PGM1 – Phosphoglucomutase-1, Oryctolagus cuniculus

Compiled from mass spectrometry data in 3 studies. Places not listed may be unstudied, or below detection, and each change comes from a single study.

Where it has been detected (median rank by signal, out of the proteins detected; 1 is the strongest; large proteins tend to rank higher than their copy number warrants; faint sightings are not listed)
- liver — rank 43 of 1100 (1 study)
- liver (Oryctolagus cuniculus with Rabbit haemorrhagic disease virus) — rank 56 of 1200 (1 study)
- heart left ventricle — rank 190 of 4300 (1 study)
- seminal plasma — rank 310 of 460 (1 study)